# igfbp5, Insulin-like growth factor-binding protein 5 in Xenopus laevis

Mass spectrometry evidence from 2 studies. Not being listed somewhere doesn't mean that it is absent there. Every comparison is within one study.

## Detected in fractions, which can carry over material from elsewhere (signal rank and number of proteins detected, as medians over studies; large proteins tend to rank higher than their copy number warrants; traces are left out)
* calvaria, extracted bone matrix [no. 61 of 360 (1 study)]

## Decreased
* Xenopus laevis A6-MCI kidney epithelial cells (inducible Multicilin) | dexamethasone (24 h) vs not induced | 3.3x (n=3)
* Xenopus laevis A6-MCI kidney epithelial cells (inducible Multicilin) | dexamethasone (48 h) vs not induced | 2.1x (n=3)
* Xenopus laevis A6-MCI kidney epithelial cells (inducible Multicilin) | dexamethasone (72 h) vs not induced | 2.3x (n=3)